SCO2067 (Membrane protein), Streptomyces coelicolor

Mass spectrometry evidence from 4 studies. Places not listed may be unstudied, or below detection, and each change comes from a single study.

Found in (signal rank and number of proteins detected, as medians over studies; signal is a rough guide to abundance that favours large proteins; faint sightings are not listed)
  cultured cells; rank 560 of 1900 (4 studies, 56 to 1400)

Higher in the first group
  strain 2H1A vs wild type, in Streptomyces coelicolor colonies grown on SFM agar: 2.1× (n=3)
  strain 2H1I vs wild type, in Streptomyces coelicolor colonies grown on SFM agar: 2.8× (n=3)
  strain 8H1B vs wild type, in Streptomyces coelicolor colonies grown on SFM agar: 2× (n=3)
  strain 9H1A vs wild type, in Streptomyces coelicolor colonies grown on SFM agar: 2.7× (n=3)
  strain 9H1B vs wild type, in Streptomyces coelicolor colonies grown on SFM agar: 2× (n=3)

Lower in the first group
  41 h vs 29 h after inoculation (after vs before phosphate depletion), in mycelium of Streptomyces coelicolor M145 from batch fermentations: 1.9× (n=3)
  65 h vs 33 h after inoculation (after vs before phosphate depletion), in mycelium of Streptomyces coelicolor M1152 from batch fermentations: 1.6× (n=3)
  M1152 vs M145 at 33 h after inoculation, in mycelium of Streptomyces coelicolor M1152 from batch fermentations vs mycelium of Streptomyces coelicolor M145 from batch fermentations: 1.6× (n=3)